# Tc00.1047053504075.10 (RNA uridylyltransferase) in Trypanosoma cruzi

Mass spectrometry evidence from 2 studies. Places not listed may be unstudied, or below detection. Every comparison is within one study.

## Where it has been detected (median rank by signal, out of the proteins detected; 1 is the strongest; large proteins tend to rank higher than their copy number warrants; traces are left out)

- epimastigotes: rank 1700 of 7500 (1 study)
- amastigotes: rank 1600 of 4700 (1 study)
- cultured cells: rank 1200 of 1900 (1 study)